## Os05g0527800 – Glycosyltransferase in Oryza sativa

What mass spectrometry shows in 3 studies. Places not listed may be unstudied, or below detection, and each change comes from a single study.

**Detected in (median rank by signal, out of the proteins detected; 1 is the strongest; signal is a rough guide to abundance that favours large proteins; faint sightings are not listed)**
  shoot (Oryza sativa with Rhizoctonia solani)	#1500 of 4300 (1 study)
  shoot	#1700 of 4300 (1 study)
  leaf	#3200 of 6800 (2 studies, 2100 to 4400)